Title: Caenorhabditis elegans CELE_Y53C10A.6 – Uncharacterized protein

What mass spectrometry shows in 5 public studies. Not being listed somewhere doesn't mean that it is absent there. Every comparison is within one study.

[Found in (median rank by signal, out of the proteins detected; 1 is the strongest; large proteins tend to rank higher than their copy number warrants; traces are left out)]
* embryo  rank 1300 of 1900 (1 study)
* whole organism  rank 2900 of 4800 (2 studies, 2400 to 3400)
* whole animal  rank 3100 of 5200 (2 studies, 2600 to 3700)